lacC – Tagatose-6-phosphate kinase in Staphylococcus aureus

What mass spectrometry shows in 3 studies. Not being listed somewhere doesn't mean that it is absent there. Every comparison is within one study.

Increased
- monensin-resistant mutant 4 vs susceptible parent strain, in Staphylococcus aureus USA300 JE2 strains grown in Mueller-Hinton broth: 1.4× (n=2)
- 6 µM L15 (5 h) vs DMSO, in Staphylococcus aureus USA300 Lac (JE2) cells: 1.8× (n=4)

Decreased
- stationary phase vs exponential phase, in Staphylococcus aureus NCTC8325 cultures in Mueller-Hinton broth: 2.4× (n=4)
- monensin-resistant mutant 1 vs susceptible parent strain, in Staphylococcus aureus USA300 JE2 strains grown in Mueller-Hinton broth: 1.8× (n=2)
- monensin-resistant mutant 2 vs susceptible parent strain, in Staphylococcus aureus USA300 JE2 strains grown in Mueller-Hinton broth: 2.2× (n=2)
- monensin-resistant mutant 3 vs susceptible parent strain, in Staphylococcus aureus USA300 JE2 strains grown in Mueller-Hinton broth: 1.4× (n=2)